# Caenorhabditis elegans lnkn-1 Protein linkin [P30639]

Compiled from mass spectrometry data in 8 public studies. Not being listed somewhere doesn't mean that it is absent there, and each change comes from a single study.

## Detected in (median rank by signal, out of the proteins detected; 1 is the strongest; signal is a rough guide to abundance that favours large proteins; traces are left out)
• whole body  no. 3300 of 5200 (5 studies, 2900 to 3500)
• whole animal  no. 3400 of 5500 (2 studies)
• young adult  no. 3500 of 5400 (1 study)